== exd2 (Exonuclease 3'-5' domain-containing protein 2) in Danio rerio ==

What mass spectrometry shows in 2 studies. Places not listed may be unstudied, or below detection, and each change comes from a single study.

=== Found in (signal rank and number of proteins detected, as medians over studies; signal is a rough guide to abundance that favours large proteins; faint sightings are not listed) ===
- larval trunk: #2700 of 5700 (1 study)
- PAC2 cells: #4000 of 6400 (1 study)

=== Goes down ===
- zebrafish PAC2 embryonic cell line cultured cells | day 28 (late stationary phase) vs day 4 (early exponential phase) | 2.1x (n=3)
- zebrafish PAC2 embryonic cell line cultured cells | day 18 (early stationary phase) vs day 7 (mid-exponential phase) | 1.7x (n=3)